Mus musculus Tmem185a Transmembrane protein 185A [A2AF53]

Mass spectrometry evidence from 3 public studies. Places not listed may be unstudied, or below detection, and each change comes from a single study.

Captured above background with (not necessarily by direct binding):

• streptavidin pull-downs of V5-FZD4-BioID from mouse bEnd.3 brain endothelial cells vs streptavidin pull-downs of GFP-BioID from mouse bEnd.3 brain endothelial cells; FZD4-BioID pull-down vs GFP-BioID pull-down: 2.6x (n=2)
• biotinylated proteins captured from hippocampal CA1 pyramidal neurons of mice; PSD95 intrabody-TurboID vs control TurboID, wild-type mice, 6 months: quantified only in WT 6m PSD95 (n=4)
• biotinylated proteins captured from hippocampal CA1 pyramidal neurons of mice; PSD95 intrabody-TurboID vs control TurboID: 2.3x (n=4)
• streptavidin pull-downs of APEX2-biotinylated proteins from the substantia nigra pars compacta of adult mice with Anxa1-Cre-targeted dopamine neurons; Anxa1-Cre APEX2 pull-down vs Cre-negative control, Lrrk2 G2019S vehicle: quantified only in G2019S vehicle (n=3)